Polar metabolites in human chondrosarcoma cell lines

Chondrosarcoma cell lines, cancers of cartilage-forming cells, were grown in DMEM or RPMI 1640 with fetal bovine serum and extracted with cold 80% methanol after a saline wash. Polar metabolites were measured by hydrophilic interaction LC-MS in positive mode on a triple quadrupole instrument. The profile combines several lines cultured in different media.

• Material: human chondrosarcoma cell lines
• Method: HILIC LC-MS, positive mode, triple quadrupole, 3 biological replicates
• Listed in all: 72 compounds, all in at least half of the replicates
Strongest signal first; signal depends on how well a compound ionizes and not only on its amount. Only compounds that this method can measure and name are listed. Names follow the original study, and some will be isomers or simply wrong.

1. Proline
2. 1-Methylnicotinamide
3. Isoleucine
4. Leucine
5. Phenylalanine
6. CAR 2:0
7. Choline
8. Betaine
9. Glutamic acid
10. Arginine
11. Creatine
12. Histidine
13. Lysine
14. Glutamine
15. Thiamine
16. Valine
17. Carnitine
18. CAR 3:0
19. Pyroglutamic acid
20. Gamma-butyrobetaine
21. Glycerophosphocholine
22. Ornithine
23. Threonine
24. Creatinine
25. Valerylcarnitine or Isovalerylcarnitine or 2-Methylbutyroylcarnitine
26. Putrescine
27. Taurine
28. Alanine
29. Hydroxyproline
30. Asparagine
31. Serine
32. Methionine
33. Aspartic acid
34. Nicotinamide
35. Butyrylcarnitine or Isobutyrylcarnitine
36. Tyrosine
37. Tryptophan
38. Symmetric dimethylarginine or Asymmetric dimethylarginine
39. 2'-Deoxycytidine
40. Adenosine
41. Allantoin
42. Dimethylglycine
43. beta-Alanine
44. Anthranilic acid
45. Methionine sulfoxide
46. GABA
47. N-Carbamoyl-beta-alanine
48. CAR 3:0;DC
49. Carnosine
50. Citrulline
51. Thymidine
52. 2'-Deoxyadenosine
53. CAR 16:0
54. NMMA
55. CAR 18:1
56. Kynurenic acid
57. Glycine
58. CAR 6:0
59. Xanthosine
60. CAR 18:0
61. CAR 14:0
62. Hexose
63. Homocysteine
64. S-Adenosylhomocysteine
65. CAR 12:0
66. Serotonin
67. Acetylglycine
68. Sarcosine: found in 2 of 3
69. Anserine
70. Heptanoylcarnitine
71. 5-Hydroxyindoleacetic acid
72. CAR 20:4: found in 2 of 3

1-Methylnicotinamide, the product of nicotinamide N-methyltransferase, ranks second, just behind proline, which points to high activity of this methyl-consuming enzyme in these mesenchymal tumour lines. Intensities reflect ionization as well as amount, so glycine and hexose are likely underrepresented.